# GDNF-inducible zinc finger protein 1 (GZF1) in Homo sapiens

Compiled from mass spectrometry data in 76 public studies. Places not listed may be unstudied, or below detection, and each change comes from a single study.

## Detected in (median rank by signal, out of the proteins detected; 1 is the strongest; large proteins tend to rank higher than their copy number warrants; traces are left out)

* decidua	no. 1200 of 1900 (1 study)
* D283 Med cells	no. 3300 of 9600 (1 study)
* low-grade serous ovarian carcinoma cell lines	no. 2500 of 5500 (1 study)
* MDA-MB-468 cells	no. 4500 of 11000 (1 study)
* THP-1 cells	no. 3700 of 7100 (1 study)
* K029A cells	no. 3600 of 6600 (1 study)
* osteosarcoma cells	no. 3800 of 7100 (1 study)
* 2-cell embryo	no. 3700 of 6100 (1 study)
* SK-MEL-28 cells	no. 5100 of 11000 (1 study)
* giant cell tumor of bone cells	no. 4200 of 7000 (1 study)
* MDA-MB-231 cells	no. 4000 of 6400 (2 studies, 1500 to 6400)
* germinal vesicle oocytes	no. 4000 of 6000 (1 study)
* cancer cell lines	no. 4400 of 7300 (1 study)
* bone marrow mesenchymal stem cells	no. 4500 of 7100 (1 study)
* MEL202 R625G-DEG cells	no. 4800 of 7900 (1 study)
* fibroblasts (Homo sapiens with Human betaherpesvirus 5)	no. 4600 of 6900 (1 study)
* HEK293T cells	no. 4700 of 7400 (4 studies, 3500 to 5600)
* Ramos cells	no. 4600 of 6800 (1 study)
* foreskin fibroblasts	no. 5300 of 9000 (1 study)
* A-498 cells	no. 4800 of 7400 (1 study)
* OVCAR-3 cells	no. 4800 of 7300 (1 study)
* A549 cells (Homo sapiens with Influenza A virus)	no. 5300 of 8800 (2 studies, 4300 to 6300)
* embryonic stem cells	no. 5400 of 9000 (1 study)
* HCT116 cells	no. 5400 of 8700 (4 studies, 5000 to 6100)
* OV231 cells	no. 4900 of 7200 (1 study)
* HT-1080 cells	no. 5300 of 8500 (2 studies, 5200 to 5500)
* A375 cells	no. 5600 of 9000 (1 study)
* SW480 cells	no. 5400 of 8500 (2 studies, 5200 to 5600)
* Jurkat cells	no. 5200 of 7700 (1 study)
* HepG2 cells	no. 5400 of 8200 (1 study)
* Huh7 cells	no. 6100 of 10000 (2 studies, 5400 to 6800)
* MCF7 cells	no. 5600 of 8700 (2 studies, 5300 to 5900)
* SK-MEL-147 cells	no. 5400 of 8000 (1 study)
* induced pluripotent stem cells	no. 5900 of 8800 (2 studies, 5300 to 6500)
* iPSC-derived cardiomyocytes	no. 6700 of 11000 (1 study)
* embryoid bodies	no. 6200 of 9500 (1 study)
* HEK293 cells	no. 6700 of 11000 (1 study)
* lymphoma cell lines	no. 6100 of 9100 (1 study)
* Merkel cell carcinoma xenograft tumor (Homo sapiens with Mus musculus)	no. 6700 of 11000 (1 study)
* DLD-1 cells	no. 6300 of 9300 (2 studies, 6000 to 6600)
* LS180 cells	no. 6800 of 11000 (1 study)
* 1321N1 cells	no. 6800 of 11000 (1 study)

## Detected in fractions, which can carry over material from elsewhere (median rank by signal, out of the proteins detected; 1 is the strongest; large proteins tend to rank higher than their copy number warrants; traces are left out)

* Huh7 cells, nucleus	no. 1100 of 4200 (1 study)
* RPE1 cells, chromatin	no. 1200 of 4600 (1 study)

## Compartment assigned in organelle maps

* nucleus	NCI-H1568 cells, NCI-H1975 cells, NCI-H2009 cells, NCI-H727 cells, Flp-In 293 cells, HEK293 cells
* high-density nucleosol, including ribosome	HCC827 cells, MCF7 cells, NCI-H322 cells, U251 cells

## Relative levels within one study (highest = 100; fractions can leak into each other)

* HCC1569 cells 100, LCC2 cells 73, BT-549 cells 71, SK-BR-3 cells 66, down to HCC70 cells 43
* fractions of HEK293T cells: REEP5-positive ER membrane vesicles 100, microsomes 68, whole 34
* fractions of HEK293T cells: microsomes 100, SEC61b-positive ER membrane vesicles 52, whole 38

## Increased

* EBV infection (2 days) vs uninfected, in primary B cells isolated from human peripheral blood and cultured: 1.9× (n=3)
* EBV infection (4 days) vs uninfected, in primary B cells isolated from human peripheral blood and cultured: 1.5× (n=3)
* cPDS vs untreated, in human HEK293T cells: 1.6× (n=5)
* MG132 (from 2 h after infection) vs no MG132, in vaccinia virus infection at 12 h, in human HFFF-TERT fibroblasts: 1.8× (n=3)
* narciclasine (24 h) vs DMSO, in human HMC3 microglial cells: 2.2× (n=3)
* Torin2 (24 h) vs DMSO, in human HMC3 microglial cells: 1.7× (n=3)
* elesclomol with CuCl2 vs vehicle (DMSO), in human HT-1080 fibrosarcoma cells: 1.5× (n=3)
* day 4 vs day 0 of neuronal differentiation, in H9 human embryonic stem cells differentiating into induced neurons by NGN2 induction: 1.4× (n=2)
* day 8 vs day 0 of neuronal differentiation, in H9 human embryonic stem cells differentiating into induced neurons by NGN2 induction: 1.4× (n=2)
* 5 uM brequinar (24 h) vs DMSO, in human PaTu-8988T pancreatic cancer cells: 1.5× (n=3)
* CTCF degradation by IAA (48 h) vs untreated, in human SEM B-cell acute lymphoblastic leukemia cells carrying an auxin-inducible degron on CTCF: 1.4× (n=3)
* 10 µM TBBPS vs DMSO (8 days), in in vitro differentiated human SGBS adipocytes: 1.6× (n=4)
* temozolomide for 6 days vs untreated, in human U251 glioblastoma cells under continuous temozolomide treatment: 1.7× (n=5)

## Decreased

* Torin vs DMSO, in cultured human cells (FamC set): 1.3× (n=4)
* CB039 (24 h) vs DMSO, in human HCT-116 colon cancer cells: 1.6× (n=4)
* hypoxia (1% O2, 1 week) vs normoxia (21% O2), in human HEK293 wild-type cells: 1.8× (n=3)
* chronic heat stress 39 °C for 4 days vs 37 °C, Hsp90β knockout, in human HEK293T cells: 1.6× (n=3)
* replicative senescent vs proliferative, both ATP-supplemented, in NP-40-insoluble fraction of human IMR90 lung fibroblasts: 1.5× (n=4)
* induced hepatocytes vs iPSCs, both control, in induced hepatocytes differentiated from human iPSCs in culture vs human induced pluripotent stem cells: 2× (n=5)
* day 7 of neuronal induction vs undifferentiated iPSCs, in human iPSC-derived cells carrying doxycycline-inducible NGN2, cultured feeder-free: 2.9× (n=3)
* chronic BRAF-inhibitor resistant vs parental, both DMSO-treated, in human K029A melanoma cells: 2.1× (n=3)
* palbociclib (7 days) vs DMSO, in serum-containing medium, in human MDA-MB-231 breast cancer cells: 1.8× (n=2)
* palbociclib (7 days) vs DMSO, serum-free medium for the last 24 h, in human MDA-MB-231 breast cancer cells: 1.6× (n=3)
* RMC-7977 (168 h) vs DMSO, in human PANC-1 pancreatic cancer cells: 1.6× (n=3)
* 5 uM brequinar (7 days) vs DMSO, in human PaTu-8902 pancreatic cancer cells: 1.3× (n=3)
* differentiation for 10 days vs undifferentiated, wild type, in human SH-SY5Y neuroblastoma cells: 1.5× (n=3)
* MPP8 knockout vs non-targeting control, in human SK-N-BE2 neuroblastoma cells expressing Cas9: quantified only in NTC control (n=3)
* SW620 vs SW480 cells, in human SW620 colorectal adenocarcinoma cells vs human SW480 colorectal adenocarcinoma cells: 1.4× (n=3)
* MVA infection (12 h) vs mock-infected (12 h), in PMA-differentiated human THP-1 macrophages: 1.8× (n=2)
* MVA infection with cytosine arabinoside (12 h) vs mock-infected (12 h), in PMA-differentiated human THP-1 macrophages: 1.7× (n=2)
* DON plus prostratin vs untreated, in human U1 promonocytic cells latently infected with HIV-1: 1.5× (n=3)
* aging vs control, in human WI-38 fibroblast cells: 2.3×

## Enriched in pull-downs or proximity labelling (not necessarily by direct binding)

* SpCas9-Flag pull-down vs negative control pull-down, in anti-FLAG pull-downs from human DU145 cells: 2.6× (n=3)
* full-length RNPS1-UltraID vs NLS-UltraID control, in streptavidin pull-downs of biotinylated proteins from human HEK293 Flp-In T-REx cells expressing Myc-UltraID constructs: quantified only in RNPS1 full-length (n=4)
* organic solvent extraction followed by Ti4+-IMAC capture vs total cell lysate, in human 293T cells: quantified only in Ti4+-IMAC capture (n=3)
* His6-Max pull-down vs His6-GFP control pull-down, in His6-tagged bait pull-downs on m-IMAC columns from human MCF-7 cell lysate: 3.7× (n=3, technical repeats)

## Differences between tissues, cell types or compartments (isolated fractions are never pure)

* microsomes vs cell lysate, in human HEK293T cells expressing cleavable epitope-tagged REEP5: 1.9× higher (n=3)
* microsomes vs cell lysate, in human HEK293T cells expressing cleavable epitope-tagged SEC61b: 2.6× higher (n=3)

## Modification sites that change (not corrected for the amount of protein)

* S166 phosphorylation (Q9H116): 10% serum (10 min) vs untreated, in human DLD-1 cells: 2.8× higher (n=4)
* S265 phosphorylation (Q9H116): 10% serum (10 min) vs untreated, in human cardiac myocytes (HCM) in culture: 1.6× lower (n=4)
* S613 phosphorylation (Q9H116): FGF4 (1 h) vs untreated, in human MCF-7 breast cancer cells: 1.8× higher (n=3)
* S613 phosphorylation (Q9H116): DYRK1B-SFB overexpression (doxycycline, 36 h) vs DYRK1B control line, in human RPE1 epithelial cells: 2.4× lower (n=2)
* S613 phosphorylation (Q9H116): kinase-dead DYRK1A(K188R)-SFB vs wild-type DYRK1A-SFB overexpression, in human RPE-1 retinal pigment epithelial cells: 1.9× higher (n=4)
* S613 phosphorylation (Q9H116): LB-100 (4 µM, 12 h) vs untreated, in human SW-480 colorectal adenocarcinoma cells: 1.6× lower (n=4)